== Proteins co-purifying with JARID2 from mouse embryonic stem cell nuclear extracts ==

JARID2 is an accessory subunit that defines the PRC2.2 form of Polycomb Repressive Complex 2, which methylates histone H3 lysine 27 to repress developmental genes; in PRC2.2 it partners with AEBP2, whose widely expressed long isoform this study finds inhibits PRC2, contrary to the prior view that AEBP2 enhances it. JARID2 was immunoprecipitated from nuclear extracts of mouse E14 embryonic stem cells carrying an empty CRISPR vector and compared with a non-specific IgG pull-down from the same cells.

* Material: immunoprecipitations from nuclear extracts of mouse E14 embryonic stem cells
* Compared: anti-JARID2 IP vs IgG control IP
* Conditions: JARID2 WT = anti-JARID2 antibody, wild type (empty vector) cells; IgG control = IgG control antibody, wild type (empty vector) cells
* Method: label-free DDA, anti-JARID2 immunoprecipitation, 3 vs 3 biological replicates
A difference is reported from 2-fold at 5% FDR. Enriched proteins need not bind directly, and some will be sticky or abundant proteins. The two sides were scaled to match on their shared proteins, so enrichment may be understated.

Of 1796 proteins compared, 21 were enriched.

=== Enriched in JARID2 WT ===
symbol	accession	factor	consistent_replicates	q
Jarid2	Q62315	1100×	3/3	0.0002
Tmpo	Q61033	26×	3/3	0.002
Ezh2	Q61188	16×	3/3	0.03

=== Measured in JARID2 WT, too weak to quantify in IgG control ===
gene_name	accession	replicates_detected
Hectd4	E9Q2E4	3/3
Mad2l1	Q9Z1B5	3/3
Sin3b	Q62141	3/3
Ppil3	Q9D6L8	3/3
Racgap1	Q9WVM1	3/3
Znf319	Q9ERR8	3/3
Rab6a	P35279	3/3
Ino80b	Q99PT3	3/3
Sacs	Q9JLC8	3/3
Tbc1d10b	Q8BHL3	3/3
Zbtb43	Q9DAI4	3/3
Supt20h	Q7TT00	3/3
Exd2	Q8VEG4	3/3
Ralgapb	Q8BQZ4	3/3
Brwd1	Q921C3	3/3
Ice1	E9Q286	3/3
Naa10	Q9QY36	3/3
Eif1/Eif1b	P48024	3/3

Besides JARID2 itself, the catalytic PRC2 subunit EZH2 is clearly co-enriched, as expected for the PRC2.2 assembly. The nuclear lamina-associated protein LAP2 (TMPO) is also strongly enriched. Many proteins recovered only with the JARID2 antibody, such as MAD2A or RAB6A, have no known PRC2 connection and may be background binders.